## Caenorhabditis elegans CELE_Y73E7A.2 Protein BFR2

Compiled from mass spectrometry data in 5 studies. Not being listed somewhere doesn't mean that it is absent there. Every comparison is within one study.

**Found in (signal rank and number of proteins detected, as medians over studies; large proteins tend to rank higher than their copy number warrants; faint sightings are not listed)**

• young adult  #1400 of 5400 (1 study)
• whole body  #1700 of 5100 (2 studies, 330 to 3100)
• whole organism  #2300 of 4500 (1 study)

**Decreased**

• UV-B (60 mJ/cm2, 6 h) vs mock treatment — whole L1 larvae of Caenorhabditis elegans (wild type N2) — 1.6× (n=5)
• adult day 12 vs adult day 2, both control RNAi — whole adult Caenorhabditis elegans worms fed E. coli HT115 — 5.1× (n=5)